Title: Xaa-Pro dipeptidase-like (LOC106562343), Salmo salar

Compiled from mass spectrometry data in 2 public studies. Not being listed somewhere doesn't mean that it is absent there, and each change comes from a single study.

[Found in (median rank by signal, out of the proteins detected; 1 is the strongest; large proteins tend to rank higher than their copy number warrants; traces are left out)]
pituitary gland [no. 680 of 9400 (1 study)]
blood serum [no. 250 of 440 (1 study)]
medulla oblongata [no. 1200 of 9100 (1 study)]
telencephalon [no. 1400 of 9700 (1 study)]
optic tectum [no. 1500 of 9400 (1 study)]
cerebellum [no. 1500 of 9300 (1 study)]